Metabolites detected in plasma from women with stage 1 breast cancer by GC-TOF mass spectrometry

Blood plasma from women diagnosed with stage 1 breast cancer was extracted with methanol–chloroform and chemically derivatized before gas chromatography–time-of-flight mass spectrometry. Compounds were named by matching their fragmentation spectra against a reference library, so some names are tentative.

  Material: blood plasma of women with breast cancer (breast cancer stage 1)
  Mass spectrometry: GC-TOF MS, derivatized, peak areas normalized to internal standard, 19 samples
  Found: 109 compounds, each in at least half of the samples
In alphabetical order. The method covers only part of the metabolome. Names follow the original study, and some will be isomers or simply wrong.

  2,3-Dihydroxybutanoic acid
  2,4-Dihydroxybutanoic acid
  2-Aminoadipic acid
  2-Aminobutyric acid
  2-Aminoisobutyric acid
  2-Hydroxyisobutyric acid
  2-Hydroxypyridine
  2-Methylbutyric acid
  2-Oxoglutaric acid
  3,4-Dehydroproline
  3,4-Dihydroxybutanoic acid
  3-Amino-2-piperidone
  3-Hydroxybutyric acid
  3-Hydroxyisovaleric acid
  3-Hydroxypyridine
  3-Methyl-2-oxobutanoic acid
  3-Methyl-2-oxovaleric acid
  3-Phosphoglyceric acid
  4-Methyl-2-oxovaleric acid
  5-Hydroxytryptophan
  5-Oxoproline
  6-Deoxymannose
  Alanine
  Alloisoleucine
  Aminomalonic acid
  Anthranilic acid
  Arabinofuranose
  Arachidonic acid
  Asparagine
  Aspartic acid
  Benzoic acid
  Beta-alanine
  Cadaverine
  Caproic acid
  Cholesterol
  Citric acid
  Creatine
  Cysteine
  Cystine
  Decanoic acid
  Elaidic acid
  Erythrose
  FA 9:0
  Fructose
  Fumaric acid or Maleic acid
  Galactonic acid
  Galactose
  Glucose
  Glucuronic acid
  Glutamic acid
  Glyceraldehyde
  Glyceric acid
  Glycerol
  Glycerophosphate
  Glycine
  Glyoxylic acid
  Heneicosanoic acid
  Homoserine
  Hypotaurine
  Indole-3-acetic acid
  Inositol
  Isoleucine
  Lactic acid
  Lauric acid
  Leucine
  Linoleic acid
  Lysine
  Malic acid
  Mannitol
  Methionine
  myo-Inositol
  Myristic acid
  Myristoleic acid
  N-Acetylglucosamine
  N-Acetylglycine
  N-Acetylneuraminic acid
  N-Formylglycine
  N6-Methyllysine
  Nicotinic acid
  Octanoic acid
  Oleic acid
  Ornithine
  Oxalic acid
  Palmitic acid
  Palmitoleic acid
  Phenylalanine
  Picolinic acid
  Pipecolic acid
  Proline
  Pseudouridine
  Pyrrole-2-carboxylic acid
  Pyruvic acid
  Ribitol
  Ribofuranose
  S-Methylcysteine
  Sarcosine
  Serine
  Sorbose
  Stearic acid
  Succinic acid
  Threitol
  Threonic acid
  Threonine
  Tryptophan
  Tyrosine
  Urea
  Uric acid
  Xylitol
  Xylose

Amino acids, organic acids, sugars and sugar alcohols, free fatty acids, urea, uric acid and cholesterol make up most of the list, as expected for plasma. 3-Hydroxypyridine may come from tobacco smoke in some donors. Inositol and myo-inositol are listed separately, but they probably represent the same compound.